FACT complex subunit spt-16 (spt-16), Caenorhabditis elegans

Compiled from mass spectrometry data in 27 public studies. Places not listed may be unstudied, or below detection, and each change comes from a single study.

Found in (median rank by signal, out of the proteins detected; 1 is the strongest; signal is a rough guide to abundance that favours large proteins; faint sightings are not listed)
young adult	no. 790 of 4900 (3 studies, 470 to 860)
L4 larva	no. 1000 of 6000 (1 study)
gonad	no. 700 of 2500 (1 study)
whole animal	no. 980 of 4700 (4 studies, 810 to 1200)
whole body	no. 1400 of 5100 (7 studies, 1100 to 2100)
whole worm	no. 740 of 1400 (1 study)
whole organism	no. 1300 of 4100 (6 studies, 870 to 1900)
adult worm	no. 1100 of 1900 (1 study)
gravid adult	no. 1700 of 3400 (1 study)
dauer larva	no. 2000 of 3100 (1 study)
larva	no. 2100 of 3300 (1 study)

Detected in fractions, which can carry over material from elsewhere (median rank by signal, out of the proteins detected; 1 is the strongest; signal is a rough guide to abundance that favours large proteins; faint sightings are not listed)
whole animal, insoluble fraction	no. 990 of 3900 (1 study)

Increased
adult day 10 vs adult day 1, in single whole adult Caenorhabditis elegans worms: 2.3x (n=10)
adult day 10 vs adult day 5, in single whole adult Caenorhabditis elegans worms: 3.2x (n=10)
day 6 vs day 0, wild type, in insoluble protein aggregates from Caenorhabditis elegans: 2.3x (n=3)
added Hsp16.2 vs no added chaperone, in insoluble fraction of lysate from non-synchronized hsp-17 deletion Caenorhabditis elegans heated at 37 °C: 2.7x (n=4)
added Sip1 vs no added chaperone, in insoluble fraction of lysate from non-synchronized hsp-17 deletion Caenorhabditis elegans heated at 37 °C: 2x (n=4)
day 15 vs day 1 of adulthood, wild type, in whole adult C. elegans worms: 1.7x (n=4)

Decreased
daf-2(e1370) vs wild type, both at day 15 of adulthood, in whole adult C. elegans worms: 2.4x (n=4)

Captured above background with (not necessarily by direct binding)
Sip1 pull-down vs pre-immune serum control, at 37 °C, in antiserum co-immunoprecipitations from lysate of mixed-stage Caenorhabditis elegans worms: 11x (n=3)
Hsp16.2 pull-down vs pre-immune serum control, at 37 °C, in antiserum co-immunoprecipitations from lysate of mixed-stage Caenorhabditis elegans worms: 7.9x (n=3)

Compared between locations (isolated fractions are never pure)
gonad vs intestine, single-worm tissue, in Caenorhabditis elegans: 16x higher (n=6)
gonad vs intestine, tissue pooled from five worms, in Caenorhabditis elegans: 5.7x higher (n=4)
gonad vs intestine, in Caenorhabditis elegans: 22x higher (n=3)